## SAUSA300_1285 ABC transporter, ATP-binding protein, Staphylococcus aureus

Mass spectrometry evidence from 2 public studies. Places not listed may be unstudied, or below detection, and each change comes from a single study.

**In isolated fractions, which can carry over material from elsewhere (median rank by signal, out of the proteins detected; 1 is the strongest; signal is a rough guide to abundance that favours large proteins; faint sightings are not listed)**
- cultured cells, culture medium  no. 230 of 1400 (1 study)

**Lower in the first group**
- 16 h vs 3 h of growth [cells of Staphylococcus aureus USA300 LAC grown in TSB]: 1.9× (n=4)
- 6 h vs 3 h of growth [secreted proteins from Staphylococcus aureus USA300 LAC cultures grown in TSB]: 6× (n=4)
- 16 h vs 3 h of growth [secreted proteins from Staphylococcus aureus USA300 LAC cultures grown in TSB]: 7.5× (n=4)
- cefazolin (16 µg/mL) vs untreated [Staphylococcus aureus USA300 JE2 cultures in BHI broth]: 1.7× (n=3)